**Staphylococcus aureus SAOUHSC_01336 UPF0291 protein SAOUHSC_01336**

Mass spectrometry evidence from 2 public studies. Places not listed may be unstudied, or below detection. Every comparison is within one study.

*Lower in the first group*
  A549 cell infection environment vs TSB medium, in ciprofloxacin-resistant Staphylococcus aureus (strain NCTC 8325 background): 2.6x (n=3)
  A549 cell infection environment vs TSB medium, in ciprofloxacin-sensitive Staphylococcus aureus (strain NCTC 8325 background): 2.1x (n=3)
  monensin-resistant mutant 2 vs susceptible parent strain, in Staphylococcus aureus USA300 JE2 strains grown in Mueller-Hinton broth: 1.3x (n=2)
  monensin-resistant mutant 4 vs susceptible parent strain, in Staphylococcus aureus USA300 JE2 strains grown in Mueller-Hinton broth: 1.3x (n=2)